## Proteins in small extracellular vesicles from domestic pig seminal plasma (high farrowing-rate boars)

Boar seminal plasma contains extracellular vesicles of different sizes that are thought to help regulate sperm function. Small vesicles were separated by size exclusion chromatography from pooled seminal plasma of artificial-insemination boars with a high farrowing rate. Their protein content was measured by label-free data-independent mass spectrometry.

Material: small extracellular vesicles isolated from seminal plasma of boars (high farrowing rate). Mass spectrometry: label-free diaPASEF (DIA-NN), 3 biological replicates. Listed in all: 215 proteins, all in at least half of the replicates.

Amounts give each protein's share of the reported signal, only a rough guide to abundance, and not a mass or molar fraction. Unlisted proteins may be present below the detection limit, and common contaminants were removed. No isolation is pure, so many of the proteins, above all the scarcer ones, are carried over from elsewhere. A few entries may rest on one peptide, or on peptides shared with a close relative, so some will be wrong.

SPMI Seminal plasma sperm motility inhibitor/spermadhesin AQN-3-like protein  130000 ppm
PSP-II Porcine seminal protein II  120000 ppm
LOC396905 Acrosin inhibitor  110000 ppm
FN1 Fibronectin  81000 ppm
AWN Sperm associated AWN protein  72000 ppm
BSP1 Binder of sperm 1  70000 ppm
AQN-1 AQN-1 protein  69000 ppm
wga16 Heparin-binding protein WGA16  52000 ppm
PSP-I Porcine seminal protein I  30000 ppm
ZG16B Zymogen granule protein 16B  26000 ppm
PSP-I  22000 ppm
Q9TRP3 LOW MR zona pellucida binding protein  9600 ppm
GP2 Glycoprotein 2  6100 ppm
BASP1 Brain abundant membrane attached signal protein 1  4800 ppm
PPIB Peptidyl-prolyl cis-trans isomerase  3800 ppm
PN-1 Glia-derived nexin  3100 ppm
Q9TRP2 LOW MR zona pellucida binding protein  2900 ppm
FCGBP VWFD domain-containing protein  2500 ppm
ITIH4 Inter-alpha-trypsin inhibitor heavy chain 4  2100 ppm
CD59 CD59 glycoprotein  2000 ppm
DEFB129 Beta-defensin  2000 ppm
BSG Basigin  1900 ppm
CLU Clusterin  1800 ppm
PTI Pancreatic trypsin inhibitor  1800 ppm
MUC5B Mucin 5B, oligomeric mucus/gel-forming  1800 ppm
MSMB Beta-microseminoprotein  1700 ppm
ACTA1  1700 ppm
HEXB Beta-hexosaminidase  1700 ppm
CDH1 Cadherin-1  1600 ppm
GGT1 Glutathione hydrolase  1600 ppm
GRN Progranulin  1300 ppm
WFDC10AL WAP four-disulfide core domain protein 10A  1300 ppm
EZR Ezrin  1200 ppm
A0A8D2A5R1 Kazal-like domain-containing protein  1200 ppm
CALU Calumenin  1100 ppm
NEU1 Sialidase-1  1100 ppm
FAM3C FAM3 metabolism regulating signaling molecule C  960 ppm
SPMI  940 ppm
TEP1 Telomerase associated protein 1  890 ppm
A0A480PNG8 Protein FAM13A  870 ppm
MUC1 Mucin-1  870 ppm
A0A4X1TL69 Transmembrane protein 132E  870 ppm
NHERF1 Na(+)/H(+) exchange regulatory cofactor NHE-RF  820 ppm
ALPL Alkaline phosphatase  790 ppm
RPS27A  780 ppm
SDCBP Syndecan binding protein  770 ppm
LCN5 Lipocalin/cytosolic fatty-acid binding domain-containing protein  770 ppm
LTF Lactotransferrin  750 ppm
CTSL Cathepsin L  730 ppm
PEBP1 Phosphatidylethanolamine-binding protein 1  720 ppm
BAIAP2 BAR/IMD domain-containing adapter protein 2  680 ppm
ENPP3 Ectonucleotide pyrophosphatase/phosphodiesterase family member 3  660 ppm
SPINK13  660 ppm
GALNT6 Polypeptide N-acetylgalactosaminyltransferase  660 ppm
PSAP Prosaposin  650 ppm
CTSB Cathepsin B  630 ppm
DEFB112 Beta-defensin  620 ppm
NUCB1 Nucleobindin-1  600 ppm
RAC1 small monomeric GTPase  590 ppm
CES5A Carboxylic ester hydrolase  590 ppm
KRT18 Keratin 18  580 ppm
DEFB1 Beta-defensin 1  560 ppm
ALB Albumin  550 ppm
TF  540 ppm
B3GNT3 Hexosyltransferase  540 ppm
CFH Complement factor H  520 ppm
NPC2 NPC intracellular cholesterol transporter 2  520 ppm
ADAM10 Disintegrin and metalloproteinase domain-containing protein 10  520 ppm
CTSH Pro-cathepsin H  510 ppm
ppia Peptidyl-prolyl cis-trans isomerase  470 ppm
FOLR2 Folate receptor 2 (fetal)  470 ppm
CYBRD1 Plasma membrane ascorbate-dependent reductase CYBRD1  460 ppm
ELSPBP1 Epididymal sperm-binding protein 1  440 ppm
PROS1 Vitamin K-dependent protein S  440 ppm
ACTB  410 ppm
EPS8 Epidermal growth factor receptor kinase substrate 8  410 ppm
CES5A  400 ppm
HSPA5 Endoplasmic reticulum chaperone BIP  400 ppm
RNASE6 Epididymal protein 3B  400 ppm
MME Neprilysin  370 ppm
CTSC Dipeptidyl peptidase 1  360 ppm
MAN2B2 Alpha-mannosidase  360 ppm
DBI Acyl-CoA-binding protein  350 ppm
DSC2 Desmocollin 2  350 ppm
LOC110259958 Hemoglobin subunit alpha  340 ppm
SLC44A2 Choline transporter-like protein  340 ppm
GPX6 Glutathione peroxidase  330 ppm
LGMN Legumain  330 ppm
RHOA  320 ppm
MFGE8 Milk fat globule EGF and factor V/VIII domain containing  300 ppm
GLIPR2 Golgi-associated plant pathogenesis-related protein 1  300 ppm
ALDOA Fructose-bisphosphate aldolase  290 ppm
THBS1 Thrombospondin-1  290 ppm
CP  290 ppm
B2M Beta-2-microglobulin  280 ppm
TPP1 Tripeptidyl-peptidase 1  280 ppm
ANXA11 Annexin  280 ppm
CFL1 Cofilin 1  260 ppm
C3 Complement C3  260 ppm
TCN2 Transcobalamin-2  260 ppm
PRSS8 Serine protease 8  260 ppm
SOD1 Superoxide dismutase [Cu-Zn]  250 ppm
ADAM7 ADAM metallopeptidase domain 7  250 ppm
MUC4 Mucin 4, cell surface associated  240 ppm
NUCB2 Nucleobindin 2  240 ppm
EGF Pro-epidermal growth factor  240 ppm
PARK7 protein deglycase  230 ppm
RDX Radixin  230 ppm
LMAN1 Lectin, mannose binding 1  230 ppm
env Envelope protein B  230 ppm
LOC100625207 ubiquitinyl hydrolase 1  220 ppm
SLC16A1 Monocarboxylate transporter 1  220 ppm
TIMP2 Metalloproteinase inhibitor 2  220 ppm
GLA Alpha-galactosidase  220 ppm
GPRC5C G protein-coupled receptor class C group 5 member C  220 ppm
EDDM13 Epididymal protein 13  210 ppm
MMP-2 72 kDa type IV collagenase  210 ppm
PLS3 Plastin-3  210 ppm
CFD Complement factor D  210 ppm
ANXA5 Annexin  210 ppm
PROM2 Prominin 2  210 ppm
B4GALT1 Beta-1,4-galactosyltransferase  200 ppm
LOC100526118 Glutathione S-transferase  200 ppm
CTSV Cathepsin V  200 ppm
GSTP1  190 ppm
SPAG11 Sperm associated antigen 11  190 ppm
PLBD2 Phospholipase B-like  180 ppm
LCP1 Lymphocyte cytosolic protein 1  180 ppm
LOC110261265 NTR domain-containing protein  180 ppm
ADGRF1 Adhesion G protein-coupled receptor F1  180 ppm
IDUA Alpha-L-iduronidase  180 ppm
ACTBL2 Actin beta like 2  170 ppm
GSN Gelsolin  170 ppm
B4GALT4 Beta-1,4-galactosyltransferase  170 ppm
IGHG IgG heavy chain  170 ppm
MUC5AC Mucin 5AC, oligomeric mucus/gel-forming  170 ppm
CALM1 EF-hand calcium-binding domain-containing protein 11  160 ppm
HSPA13 Heat shock 70 kDa protein 13  160 ppm
GBA1 Glucosylceramidase  160 ppm
TOR1AIP2 Torsin 1A interacting protein 2  160 ppm
BTD Biotinidase  150 ppm
PDCD6 Programmed cell death protein 6  150 ppm
SLC46A2 Solute carrier family 46 member 2  150 ppm
MGAT2 Alpha-1,6-mannosyl-glycoprotein 2-beta-N-acetylglucosaminyltransferase  150 ppm
ANPEP Aminopeptidase  140 ppm
DDT D-dopachrome decarboxylase  140 ppm
GLRX Glutaredoxin-1  140 ppm
PDCD6IP Programmed cell death 6-interacting protein  140 ppm
RCN1 Reticulocalbin-1  140 ppm
GLB1 Beta-galactosidase  140 ppm
TAGLN2 Transgelin  130 ppm
APOA1 Apolipoprotein A-I  130 ppm
A0A480VUV2 Signal peptide, CUB and EGF-like domain-containing protein 3 isoform X1  130 ppm
QPCT Glutaminyl-peptide cyclotransferase  120 ppm
GAPDH Glyceraldehyde-3-phosphate dehydrogenase  120 ppm
CREG1 Cellular repressor of E1A stimulateds 1  120 ppm
P4HB Protein disulfide-isomerase  110 ppm
TMPRSS2 Transmembrane protease serine 2  110 ppm
MIF Macrophage migration inhibitory factor  110 ppm
MGAT1 Alpha-1,3-mannosyl-glycoprotein 2-beta-N-acetylglucosaminyltransferase  110 ppm
RNASE12 Inactive ribonuclease-like protein 10  110 ppm
GANAB Neutral alpha-glucosidase AB  100 ppm
PRDX1 Peroxiredoxin-1  100 ppm
PDIA3  100 ppm
HBB  100 ppm
HSPA8 Heat shock protein family A (Hsp70) member 8  100 ppm
DPP4 Dipeptidyl peptidase 4  100 ppm
ITM2B Integral membrane protein 2  97 ppm
PPM1L Protein phosphatase 1L  94 ppm
TRX1  93 ppm
TMC5 Transmembrane channel-like protein  93 ppm
A0A4X1V767 Beta-defensin  91 ppm
OS9 Endoplasmic reticulum lectin  91 ppm
ADAM15 ADAM metallopeptidase domain 15  90 ppm
SDF4 45 kDa calcium-binding protein  86 ppm
STX3 Syntaxin-3  85 ppm
LAMA5 Laminin subunit alpha-5  81 ppm
HBB  79 ppm
RNASET2 Ribonuclease T2  78 ppm
PRDX4 thioredoxin-dependent peroxiredoxin  77 ppm
GOLM1 Golgi membrane protein 1  76 ppm
A0A4X1TXD2 BPTI/Kunitz inhibitor domain-containing protein  74 ppm
SDCBP2 Syndecan binding protein 2  73 ppm
A0A8D0HUR3 Zinc-alpha-2-glycoprotein  73 ppm
GAS6 Growth arrest-specific protein 6  73 ppm
CRIP1 Cysteine-rich protein 1  71 ppm
SH3BGRL3 SH3 domain-binding glutamic acid-rich-like protein  71 ppm
SEMA3C Semaphorin-3C  69 ppm
LOC100152566 N-acetyllactosaminide beta-1,6-N-acetylglucosaminyl-transferase  68 ppm
CTSA Carboxypeptidase  68 ppm
HPRT1 Hypoxanthine phosphoribosyltransferase  68 ppm
S100A6 Protein S100  67 ppm
GOLGA3 Golgin A3  66 ppm
CFH  66 ppm
GCNT1 Glucosaminyl (N-acetyl) transferase 1, core 2  66 ppm
MUC20 Mucin 20, cell surface associated  63 ppm
ANG Ribonuclease 4  61 ppm
LDHA  60 ppm
LOC110256875 Disintegrin and metalloproteinase domain-containing protein 1a-like  57 ppm
CIB1 Calcium and integrin-binding protein 1  57 ppm
CPE Carboxypeptidase E  57 ppm
AK1 Adenylate kinase isoenzyme 1  57 ppm
IGHM Ig mu chain C region  56 ppm
CLSTN1 Calsyntenin-1  53 ppm
DNAJB9 DnaJ homolog subfamily B member 9  52 ppm
APP Amyloid-beta A4 protein  49 ppm
ABHD14A Protein ABHD14A  49 ppm
GALNT4 Polypeptide N-acetylgalactosaminyltransferase  35 ppm
PAK3 non-specific serine/threonine protein kinase  34 ppm
TSTD1 Thiosulfate sulfurtransferase like domain containing 1  31 ppm
ACRBP Inhibitor of growth protein  31 ppm
ADAM28 ADAM metallopeptidase domain 28  29 ppm
VAMP3 Vesicle associated membrane protein 3  29 ppm
CPQ Carboxypeptidase Q  27 ppm
PRNP Prion protein  26 ppm

The list is led by the spermadhesin family (AQN-3-like, PSP-II, AWN, AQN-1, PSP-I) together with acrosin inhibitor, fibronectin and binder of sperm 1. These are the major proteins of boar seminal plasma, so part of the signal may come from soluble proteins co-isolated with the vesicles. Vesicle-associated proteins such as syntenin (SDCBP), CD59, basigin and clusterin are also present at lower levels.